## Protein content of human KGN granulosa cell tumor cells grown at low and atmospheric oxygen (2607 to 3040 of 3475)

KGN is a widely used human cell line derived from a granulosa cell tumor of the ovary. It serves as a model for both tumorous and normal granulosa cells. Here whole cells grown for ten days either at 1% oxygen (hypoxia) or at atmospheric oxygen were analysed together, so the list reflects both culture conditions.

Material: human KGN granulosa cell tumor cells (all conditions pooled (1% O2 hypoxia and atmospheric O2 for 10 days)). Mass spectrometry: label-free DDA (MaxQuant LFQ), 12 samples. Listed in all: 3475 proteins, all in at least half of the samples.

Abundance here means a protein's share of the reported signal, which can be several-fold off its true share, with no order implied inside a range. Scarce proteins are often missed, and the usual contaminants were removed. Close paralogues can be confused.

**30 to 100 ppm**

| gene | name |
| --- | --- |
| AACS | Acetoacetyl-CoA synthetase |
| AARSD1 | Alanyl-tRNA editing protein Aarsd1 |
| AATF | Protein AATF |
| ABCC4 | ATP-binding cassette sub-family C member 4 |
| ABCF3 | ATP-binding cassette sub-family F member 3 |
| AFG3L2 | Mitochondrial inner membrane m-AAA protease component AFG3L2 |
| AIDA | Axin interactor, dorsalization-associated protein |
| AKAP9 | A-kinase anchor protein 9 |
| ALAD | Delta-aminolevulinic acid dehydratase |
| ALDH6A1 | Methylmalonate-semialdehyde/malonate-semialdehyde dehydrogenase [acylating], mitochondrial |
| ALG2 | Alpha-1,3/1,6-mannosyltransferase ALG2 |
| ANKRD17 | Ankyrin repeat domain-containing protein 17 |
| APOO | MICOS complex subunit MIC26 |
| AQR | RNA helicase aquarius |
| ARFGAP3 | ADP-ribosylation factor GTPase-activating protein 3 |
| ARHGAP35 | Rho GTPase-activating protein 35 |
| ARHGDIB | Rho GDP-dissociation inhibitor 2 |
| ARMCX3 | Armadillo repeat-containing X-linked protein 3 |
| ASCC2 | Activating signal cointegrator 1 complex subunit 2 |
| ASCC3 | Activating signal cointegrator 1 complex subunit 3 |
| ASH2L | Set1/Ash2 histone methyltransferase complex subunit ASH2 |
| ATAD1 | Outer mitochondrial transmembrane helix translocase |
| AVEN | Cell death regulator Aven |
| BAG5 | BAG family molecular chaperone regulator 5 |
| BNIP3 | BCL2/adenovirus E1B 19 kDa protein-interacting protein 3 |
| BUD31 | Protein BUD31 homolog |
| CARS2 | Probable cysteine--tRNA ligase, mitochondrial |
| CASK | Peripheral plasma membrane protein CASK |
| CCZ1B/CCZ1 | Vacuolar fusion protein CCZ1 homolog B |
| CD2BP2 | CD2 antigen cytoplasmic tail-binding protein 2 |
| CD70 | CD70 antigen |
| CDC27 | Cell division cycle protein 27 homolog |
| CDC42BPA | Serine/threonine-protein kinase MRCK alpha |
| CDK7 | Cyclin-dependent kinase 7 |
| CGGBP1 | CGG triplet repeat-binding protein 1 |
| CHAMP1 | Chromosome alignment-maintaining phosphoprotein 1 |
| CHMP1B | Charged multivesicular body protein 1b |
| CHMP2A | Charged multivesicular body protein 2a |
| CHMP4A | Charged multivesicular body protein 4A |
| CHMP6 | Charged multivesicular body protein 6 |
| CHMP7 | Charged multivesicular body protein 7 |
| CHTOP | Chromatin target of PRMT1 protein |
| CKB | Creatine kinase B-type |
| CKS2 | Cyclin-dependent kinases regulatory subunit 2 |
| CPT1A | Carnitine O-palmitoyltransferase 1, liver isoform |
| CSK | Tyrosine-protein kinase CSK |
| CSNK1A1/CSNK1A1L | Casein kinase I isoform alpha |
| CSTF3 | Cleavage stimulation factor subunit 3 |
| CTBS | Di-N-acetylchitobiase |
| CXorf38 | Uncharacterized protein CXorf38 |
| DAB2IP | Disabled homolog 2-interacting protein |
| DAG1 | Dystroglycan 1 |
| DCP1A | mRNA-decapping enzyme 1A |
| DDAH2 | Putative hydrolase DDAH2 |
| DDX24 | ATP-dependent RNA helicase DDX24 |
| DDX39A | ATP-dependent RNA helicase DDX39A |
| DENND10/DENND10P1 | DENN domain-containing protein 10 |
| DHRS4/DHRS4L1 | Dehydrogenase/reductase SDR family member 4 |
| DHX16 | Pre-mRNA-splicing factor ATP-dependent RNA helicase DHX16 |
| DHX40 | Probable ATP-dependent RNA helicase DHX40 |
| DNAJB12 | DnaJ homolog subfamily B member 12 |
| DNAJC17 | DnaJ homolog subfamily C member 17 |
| DNTTIP2 | Deoxynucleotidyltransferase terminal-interacting protein 2 |
| DOCK5 | Dedicator of cytokinesis protein 5 |
| DOHH | Deoxyhypusine hydroxylase |
| DPP9 | Dipeptidyl peptidase 9 |
| DPY19L1 | Protein C-mannosyl-transferase DPY19L1 |
| DRG2 | Developmentally-regulated GTP-binding protein 2 |
| DSE | Dermatan-sulfate epimerase |
| DSG2 | Desmoglein-2 |
| EEFSEC | Selenocysteine-specific elongation factor |
| EFL1 | Elongation factor-like GTPase 1 |
| EGLN1 | Egl nine homolog 1 |
| EIF1AD | Probable RNA-binding protein EIF1AD |
| EIF2B3 | Translation initiation factor eIF2B subunit gamma |
| EIF4E2 | Eukaryotic translation initiation factor 4E type 2 |
| EIF4G3 | Eukaryotic translation initiation factor 4 gamma 3 |
| ELOVL1 | Very long chain fatty acid elongase 1 |
| ELP1 | Elongator complex protein 1 |
| ELP3 | Elongator complex protein 3 |
| ERGIC2 | Endoplasmic reticulum-Golgi intermediate compartment protein 2 |
| EXOC8 | Exocyst complex component 8 |
| EXOSC4 | Exosome complex component RRP41 |
| EXOSC8 | Exosome complex component RRP43 |
| FAF1 | FAS-associated factor 1 |
| FAM98A | Protein FAM98A |
| FANCI | Fanconi anemia group I protein |
| FARP1 | FERM, ARHGEF and pleckstrin domain-containing protein 1 |
| FLYWCH2 | FLYWCH family member 2 |
| FNDC3B | Fibronectin type III domain-containing protein 3B |
| FOXK1 | Forkhead box protein K1 |
| FRG1 | Protein FRG1 |
| FRMD8 | FERM domain-containing protein 8 |
| FRYL | Protein furry homolog-like |
| FUCA2 | Plasma alpha-L-fucosidase |
| FUNDC2 | FUN14 domain-containing protein 2 |
| FXN | Frataxin, mitochondrial |
| GABARAPL2 | Gamma-aminobutyric acid receptor-associated protein-like 2 |
| GATD1 | Glutamine amidotransferase-like class 1 domain-containing protein 1 |
| GBP2 | Guanylate-binding protein 2 |
| GBP4 | Guanylate-binding protein 4 |
| GCA | Grancalcin |
| GCC2 | GRIP and coiled-coil domain-containing protein 2 |
| GIT2 | ARF GTPase-activating protein GIT2 |
| GM2A | Ganglioside GM2 activator |
| GOLGA4 | Golgin subfamily A member 4 |
| GOLPH3 | Golgi phosphoprotein 3 |
| GSDMD | Gasdermin-D |
| GUSB | Beta-glucuronidase |
| HCCS | Holocytochrome c-type synthase |
| HIKESHI | Protein Hikeshi |
| HIP1 | Huntingtin-interacting protein 1 |
| HOMER3 | Homer protein homolog 3 |
| HSPA14 | Heat shock 70 kDa protein 14 |
| HSPG2 | Basement membrane-specific heparan sulfate proteoglycan core protein |
| IGBP1 | Immunoglobulin-binding protein 1 |
| IKBKB | Inhibitor of nuclear factor kappa-B kinase subunit beta |
| IMP3 | U3 small nucleolar ribonucleoprotein protein IMP3 |
| ITGA4 | Integrin alpha-4 |
| IWS1 | Protein IWS1 homolog |
| KCMF1 | E3 ubiquitin-protein ligase KCMF1 |
| KIF13B | Kinesin-like protein KIF13B |
| KIF2A | Kinesin-like protein KIF2A |
| KIF4A | Chromosome-associated kinesin KIF4A |
| LAMA5 | Laminin subunit alpha-5 |
| LANCL2 | LanC-like protein 2 |
| LDLR | Low-density lipoprotein receptor |
| LEO1 | RNA polymerase-associated protein LEO1 |
| LHPP | Phospholysine phosphohistidine inorganic pyrophosphate phosphatase |
| LLGL1 | Lethal(2) giant larvae protein homolog 1 |
| LMCD1 | LIM and cysteine-rich domains protein 1 |
| LSM14A | Protein LSM14 homolog A |
| LXN | Latexin |
| MAD2L1 | Mitotic spindle assembly checkpoint protein MAD2A |
| MAIP1 | m-AAA protease-interacting protein 1, mitochondrial |
| MAK16 | Protein MAK16 homolog |
| MAN2A1 | Alpha-mannosidase 2 |
| MAP2K3 | Dual specificity mitogen-activated protein kinase kinase 3 |
| MARCKSL1 | MARCKS-related protein |
| MCCC2 | Methylcrotonoyl-CoA carboxylase beta chain, mitochondrial |
| ME3 | NADP-dependent malic enzyme, mitochondrial |
| METTL1 | tRNA (guanine-N(7)-)-methyltransferase |
| METTL3 | N(6)-adenosine-methyltransferase catalytic subunit METTL3 |
| MICAL1 | [F-actin]-monooxygenase MICAL1 |
| MKRN2 | E3 ubiquitin-protein ligase makorin-2 |
| MON2 | Protein MON2 homolog |
| MORF4L1 | Mortality factor 4-like protein 1 |
| MPG | DNA-3-methyladenine glycosylase |
| MPZL1 | Myelin protein zero-like protein 1 |
| MRPL24 | Large ribosomal subunit protein uL24m |
| MRPL28 | Large ribosomal subunit protein bL28m |
| MRPL40 | Large ribosomal subunit protein mL40 |
| MRPL41 | Large ribosomal subunit protein mL41 |
| MRPL44 | Large ribosomal subunit protein mL44 |
| MRPL48 | Large ribosomal subunit protein mL48 |
| MRPL50 | Large ribosomal subunit protein mL50 |
| MRPL53 | Large ribosomal subunit protein mL53 |
| MRPS35 | Small ribosomal subunit protein mS35 |
| MRPS5 | Small ribosomal subunit protein uS5m |
| MRPS7 | Small ribosomal subunit protein uS7m |
| MSRA | Mitochondrial peptide methionine sulfoxide reductase |
| MSRB3 | Methionine-R-sulfoxide reductase B3 |
| MTA1 | Metastasis-associated protein MTA1 |
| MTCL1 | Microtubule cross-linking factor 1 |
| MTR | Methionine synthase |
| MYO9B | Unconventional myosin-IXb |
| NDUFA7 | NADH dehydrogenase [ubiquinone] 1 alpha subcomplex subunit 7 |
| NDUFB1 | NADH dehydrogenase [ubiquinone] 1 beta subcomplex subunit 1 |
| NDUFB3 | NADH dehydrogenase [ubiquinone] 1 beta subcomplex subunit 3 |
| NDUFS6 | NADH dehydrogenase [ubiquinone] iron-sulfur protein 6, mitochondrial |
| NELFCD | Negative elongation factor C/D |
| NIT1 | Deaminated glutathione amidase |
| NOC4L | Nucleolar complex protein 4 homolog |
| NOL10 | Nucleolar protein 10 |
| NOP14 | Nucleolar protein 14 |
| NOTCH2 | Neurogenic locus notch homolog protein 2 |
| NPC1 | NPC intracellular cholesterol transporter 1 |
| NT5C2 | Cytosolic purine 5'-nucleotidase |
| NUDCD3 | NudC domain-containing protein 3 |
| NUMB | Protein numb homolog |
| NUP153 | Nuclear pore complex protein Nup153 |
| NUP188 | Nucleoporin NUP188 |
| NUP37 | Nucleoporin Nup37 |
| NUP50 | Nuclear pore complex protein Nup50 |
| OAS3 | 2'-5'-oligoadenylate synthase 3 |
| OGA | Protein O-GlcNAcase |
| OGFR | Opioid growth factor receptor |
| ORMDL2 | ORM1-like protein 2 |
| OSBPL11 | Oxysterol-binding protein-related protein 11 |
| OXCT1 | Succinyl-CoA:3-ketoacid coenzyme A transferase 1, mitochondrial |
| PALMD | Palmdelphin |
| PALS2 | Protein PALS2 |
| PARN | Poly(A)-specific ribonuclease PARN |
| PBRM1 | Protein polybromo-1 |
| PDCL3 | Phosducin-like protein 3 |
| PES1 | Pescadillo homolog |
| PGAM5 | Serine/threonine-protein phosphatase PGAM5, mitochondrial |
| PGP | Glycerol-3-phosphate phosphatase |
| PHLDB2 | Pleckstrin homology-like domain family B member 2 |
| PIP4K2C | Phosphatidylinositol 5-phosphate 4-kinase type-2 gamma |
| PM20D2 | Xaa-Arg dipeptidase |
| POGLUT3 | Protein O-glucosyltransferase 3 |
| POLR2A | DNA-directed RNA polymerase II subunit RPB1 |
| POR | NADPH--cytochrome P450 reductase |
| PPAT | Amidophosphoribosyltransferase |
| PPL | Periplakin |
| PPP1R10 | Serine/threonine-protein phosphatase 1 regulatory subunit 10 |
| PPP1R2/PPP1R2B | Protein phosphatase inhibitor 2 |
| PPP6C | Serine/threonine-protein phosphatase 6 catalytic subunit |
| PRPS2 | Ribose-phosphate pyrophosphokinase 2 |
| PSME4 | Proteasome activator complex subunit 4 |
| PTPN12 | Tyrosine-protein phosphatase non-receptor type 12 |
| PUM2 | Pumilio homolog 2 |
| PYCR3 | Pyrroline-5-carboxylate reductase 3 |
| PYM1 | Partner of Y14 and mago |
| QRICH1 | Transcriptional regulator QRICH1 |
| RABEP1 | Rab GTPase-binding effector protein 1 |
| RABGAP1 | Rab GTPase-activating protein 1 |
| RAD21 | Double-strand-break repair protein rad21 homolog |
| RAP2C | Ras-related protein Rap-2c |
| RBM26 | RNA-binding protein 26 |
| RELCH | RAB11-binding protein RELCH |
| RING1 | E3 ubiquitin-protein ligase RING1 |
| RMDN1 | Regulator of microtubule dynamics protein 1 |
| RNF20 | E3 ubiquitin-protein ligase BRE1A |
| RNF25 | E3 ubiquitin-protein ligase RNF25 |
| RNF40 | E3 ubiquitin-protein ligase BRE1B |
| RRP1B | Ribosomal RNA processing protein 1 homolog B |
| RSF1 | Remodeling and spacing factor 1 |
| RTCA | RNA 3'-terminal phosphate cyclase |
| SAAL1 | Protein SAAL1 |
| SART3 | Spliceosome associated factor 3, U4/U6 recycling protein |
| SCFD2 | Sec1 family domain-containing protein 2 |
| SDF2 | Stromal cell-derived factor 2 |
| SEC16A | Protein transport protein Sec16A |
| SEC23B | Protein transport protein Sec23B |
| SEC24A | Protein transport protein Sec24A |
| SEPTIN6 | Septin-6 |
| SETD3 | Actin-histidine N-methyltransferase |
| SETD7 | Histone-lysine N-methyltransferase SETD7 |
| SGPL1 | Sphingosine-1-phosphate lyase 1 |
| SH3PXD2B | SH3 and PX domain-containing protein 2B |
| SIN3A | Paired amphipathic helix protein Sin3a |
| SKIC3 | Superkiller complex protein 3 |
| SLC16A3 | Monocarboxylate transporter 4 |
| SLC35B2 | Adenosine 3'-phospho 5'-phosphosulfate transporter 1 |
| SLTM | SAFB-like transcription modulator |
| SMAP1 | Stromal membrane-associated protein 1 |
| SMARCA1 | SWI/SNF-related matrix-associated actin-dependent regulator of chromatin subfamily A member 1 |
| SMCHD1 | Structural maintenance of chromosomes flexible hinge domain-containing protein 1 |
| SNX27 | Sorting nexin-27 |
| SNX5 | Sorting nexin-5 |
| SNX7 | Sorting nexin-7 |
| SPATS2 | Spermatogenesis-associated serine-rich protein 2 |
| SPC24 | Kinetochore protein Spc24 |
| STAG2 | Cohesin subunit SA-2 |
| STAMBP | STAM-binding protein |
| STAT6 | Signal transducer and activator of transcription 6 |
| STK4 | Serine/threonine-protein kinase 4 |
| STRN | Striatin |
| STRN4 | Striatin-4 |
| STX16 | Syntaxin-16 |
| STXBP1 | Syntaxin-binding protein 1 |
| SUPT5H | Transcription elongation factor SPT5 |
| SUPT6H | Transcription elongation factor SPT6 |
| TBC1D15 | TBC1 domain family member 15 |
| TBC1D9B | TBC1 domain family member 9B |
| TCP11L1 | T-complex protein 11-like protein 1 |
| TEX10 | Testis-expressed protein 10 |
| TEX264 | Testis-expressed protein 264 |
| THOC1 | THO complex subunit 1 |
| THUMPD3 | tRNA (guanine(6)-N(2))-methyltransferase THUMP3 |
| TIA1 | Cytotoxic granule associated RNA binding protein TIA1 |
| TIMM9 | Mitochondrial import inner membrane translocase subunit Tim9 |
| TMCO1 | Calcium load-activated calcium channel |
| TMEM41B | Transmembrane protein 41B |
| TMX2 | Thioredoxin-related transmembrane protein 2 |
| TNC | Tenascin |
| TNFRSF10B | Tumor necrosis factor receptor superfamily member 10B |
| TOM1 | Target of Myb1 membrane trafficking protein |
| TOMM7 | Mitochondrial import receptor subunit TOM7 homolog |
| TRIM3 | Tripartite motif-containing protein 3 |
| TRNT1 | CCA tRNA nucleotidyltransferase 1, mitochondrial |
| TUBGCP3 | Gamma-tubulin complex component 3 |
| UBA5 | Ubiquitin-like modifier-activating enzyme 5 |
| UBAP2 | Ubiquitin-associated protein 2 |
| UBE2Z | Ubiquitin-conjugating enzyme E2 Z |
| UBE3A | Ubiquitin-protein ligase E3A |
| UBL4A | Ubiquitin-like protein 4A |
| UBXN4 | UBX domain-containing protein 4 |
| UTP14A | U3 small nucleolar RNA-associated protein 14 homolog A |
| UTP15 | U3 small nucleolar RNA-associated protein 15 homolog |
| VAC14 | Protein VAC14 homolog |
| VPS25 | Vacuolar protein-sorting-associated protein 25 |
| VPS26B | Vacuolar protein sorting-associated protein 26B |
| VPS26C | Vacuolar protein sorting-associated protein 26C |
| VPS45 | Vacuolar protein sorting-associated protein 45 |
| WASH3P/WASH2P/WASHC1/… | Putative WAS protein family homolog 3 |
| WASHC3 | WASH complex subunit 3 |
| WASHC5 | WASH complex subunit 5 |
| WDR26 | WD repeat-containing protein 26 |
| WDR74 | WD repeat-containing protein 74 |
| WNK1 | Serine/threonine-protein kinase WNK1 |
| YLPM1 | YLP motif-containing protein 1 |
| ZC3H4 | Zinc finger CCCH domain-containing protein 4 |
| ZPR1 | Zinc finger protein ZPR1 |

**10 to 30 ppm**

| gene | description |
| --- | --- |
| AAMP | Angio-associated migratory cell protein |
| ABCC3 | ATP-binding cassette sub-family C member 3 |
| ABLIM1 | Actin-binding LIM protein 1 |
| ACBD5 | Acyl-CoA-binding domain-containing protein 5 |
| ACP2 | Lysosomal acid phosphatase |
| ACSL1 | Long-chain-fatty-acid--CoA ligase 1 |
| ACSS2 | Acetyl-coenzyme A synthetase, cytoplasmic |
| ADNP | Activity-dependent neuroprotector homeobox protein |
| AFAP1 | Actin filament-associated protein 1 |
| AHCTF1 | Protein ELYS |
| AIFM2 | Ferroptosis suppressor protein 1 |
| AKT1 | RAC-alpha serine/threonine-protein kinase |
| ANAPC7 | Anaphase-promoting complex subunit 7 |
| ARFGEF2 | Brefeldin A-inhibited guanine nucleotide-exchange protein 2 |
| ARL15 | ADP-ribosylation factor-like protein 15 |
| ARMC10 | Armadillo repeat-containing protein 10 |
| ATP6V0A1 | V-type proton ATPase 116 kDa subunit a 1 |
| BCKDHA | 2-oxoisovalerate dehydrogenase subunit alpha, mitochondrial |
| BICD2 | Protein bicaudal D homolog 2 |
| BIRC6 | Dual E2 ubiquitin-conjugating enzyme/E3 ubiquitin-protein ligase BIRC6 |
| BNIP1 | Vesicle transport protein SEC20 |
| BRD3 | Bromodomain-containing protein 3 |
| CC2D1A | Coiled-coil and C2 domain-containing protein 1A |
| CCDC90B | Coiled-coil domain-containing protein 90B, mitochondrial |
| CDC123 | Translation initiation factor eIF2 assembly protein |
| CDC73 | Parafibromin |
| CEP55 | Centrosomal protein of 55 kDa |
| CLPB | Mitochondrial disaggregase |
| CNOT9 | CCR4-NOT transcription complex subunit 9 |
| CNPY3 | Protein canopy homolog 3 |
| COL4A2 | Collagen alpha-2(IV) chain |
| COX15 | Heme A synthase COX15 |
| CPSF1 | Cleavage and polyadenylation specificity factor subunit 1 |
| CPSF3 | Cleavage and polyadenylation specificity factor subunit 3 |
| CRYZL1 | Quinone oxidoreductase-like protein 1 |
| CTCF | Transcriptional repressor CTCF |
| CTIF | CBP80/20-dependent translation initiation factor |
| CTPS2 | CTP synthase 2 |
| CTTNBP2NL | CTTNBP2 N-terminal-like protein |
| CYP20A1 | Cytochrome P450 20A1 |
| DCTN6 | Dynactin subunit 6 |
| DNAAF5 | Dynein axonemal assembly factor 5 |
| DOP1B | Protein DOP1B |
| DUSP12 | Dual specificity protein phosphatase 12 |
| EDC3 | Enhancer of mRNA-decapping protein 3 |
| EPG5 | Ectopic P granules protein 5 homolog |
| EXOSC9 | Exosome complex component RRP45 |
| FDXR | NADPH:adrenodoxin oxidoreductase, mitochondrial |
| FNDC3A | Fibronectin type-III domain-containing protein 3A |
| GLYR1 | Cytokine-like nuclear factor N-PAC |
| GOLGA5 | Golgin subfamily A member 5 |
| GOLM2 | Protein GOLM2 |
| GSK3B | Glycogen synthase kinase-3 beta |
| GTF3C4 | General transcription factor 3C polypeptide 4 |
| H1-0 | Histone H1.0 |
| H1-5 | Histone H1.5 |
| HEATR3 | HEAT repeat-containing protein 3 |
| HMOX1 | Heme oxygenase 1 |
| HTT | Huntingtin |
| INPPL1 | Phosphatidylinositol 3,4,5-trisphosphate 5-phosphatase 2 |
| KIF11 | Kinesin-like protein KIF11 |
| LIG1 | DNA ligase 1 |
| LZTFL1 | Leucine zipper transcription factor-like protein 1 |
| MARCHF5 | E3 ubiquitin-protein ligase MARCHF5 |
| MBD2 | Methyl-CpG-binding domain protein 2 |
| MINPP1 | Multiple inositol polyphosphate phosphatase 1 |
| MLH1 | DNA mismatch repair protein Mlh1 |
| MRPS10 | Small ribosomal subunit protein uS10m |
| MYL6B | Myosin light chain 6B |
| NCBP3 | Nuclear cap-binding protein subunit 3 |
| NCK1 | SH2/SH3 adapter protein NCK1 |
| NDUFB5 | NADH dehydrogenase [ubiquinone] 1 beta subcomplex subunit 5, mitochondrial |
| NELFA | Negative elongation factor A |
| NEMF | Ribosome quality control complex subunit NEMF |
| NHSL3 | NHS-like protein 3 |
| NOP16 | Nucleolar protein 16 |
| PBXIP1 | Pre-B-cell leukemia transcription factor-interacting protein 1 |
| PDCD11 | Protein RRP5 homolog |
| PDP1 | [Pyruvate dehydrogenase [acetyl-transferring]]-phosphatase 1, mitochondrial |
| PELP1 | Proline-, glutamic acid- and leucine-rich protein 1 |
| PIGK | GPI-anchor transamidase |
| PIGU | GPI-anchor transamidase component PIGU |
| PIN4 | Peptidyl-prolyl cis-trans isomerase NIMA-interacting 4 |
| PIP4K2B | Phosphatidylinositol 5-phosphate 4-kinase type-2 beta |
| PLCG1 | 1-phosphatidylinositol 4,5-bisphosphate phosphodiesterase gamma-1 |
| POGLUT1 | Protein O-glucosyltransferase 1 |
| POLDIP3 | Polymerase delta-interacting protein 3 |
| POLR2G | DNA-directed RNA polymerase II subunit RPB7 |
| PPP2R1B | Serine/threonine-protein phosphatase 2A 65 kDa regulatory subunit A beta isoform |
| PRIM2 | DNA primase large subunit |
| PRKD1 | Serine/threonine-protein kinase D1 |
| PUS1 | Pseudouridylate synthase 1 homolog |
| RAB27B | Ras-related protein Rab-27B |
| RABEP2 | Rab GTPase-binding effector protein 2 |
| RABGGTB | Geranylgeranyl transferase type-2 subunit beta |
| RALGPS2 | Ras-specific guanine nucleotide-releasing factor RalGPS2 |
| RFC1 | Replication factor C subunit 1 |
| SAMHD1 | Deoxynucleoside triphosphate triphosphohydrolase SAMHD1 |
| SLC4A1AP | Kanadaptin |
| SLC4A7 | Sodium bicarbonate cotransporter 3 |
| SPIN1 | Spindlin-1 |
| STRIP1 | Striatin-interacting protein 1 |
| SYNE2 | Nesprin-2 |
| TACC1 | Transforming acidic coiled-coil-containing protein 1 |
| TAF7 | Transcription initiation factor TFIID subunit 7 |
| TAX1BP1 | Tax1-binding protein 1 |
| TBC1D2 | TBC1 domain family member 2A |
| TGOLN2 | Trans-Golgi network integral membrane protein 2 |
| THOC2 | THO complex subunit 2 |
| THYN1 | Thymocyte nuclear protein 1 |
| TMBIM1 | Protein lifeguard 3 |
| TMEM245 | Transmembrane protein 245 |
| TMX4 | Thioredoxin-related transmembrane protein 4 |
| TRIP4 | Activating signal cointegrator 1 |
| TUBGCP2 | Gamma-tubulin complex component 2 |
| UBE2G1 | Ubiquitin-conjugating enzyme E2 G1 |
| UBE4A | Ubiquitin conjugation factor E4 A |
| UBL5 | Ubiquitin-like protein 5 |
| UFSP2 | Ufm1-specific protease 2 |
| URGCP | Up-regulator of cell proliferation |
| VIRMA | Protein virilizer homolog |
| VPS16 | Vacuolar protein sorting-associated protein 16 homolog |
| VPS33B | Vacuolar protein sorting-associated protein 33B |
| VPS37A | Vacuolar protein sorting-associated protein 37A |
| VTI1B | Vesicle transport through interaction with t-SNAREs homolog 1B |
| WDR44 | WD repeat-containing protein 44 |
| XRCC1 | DNA repair protein XRCC1 |
| YY1/YY2 | Transcriptional repressor protein YY1 |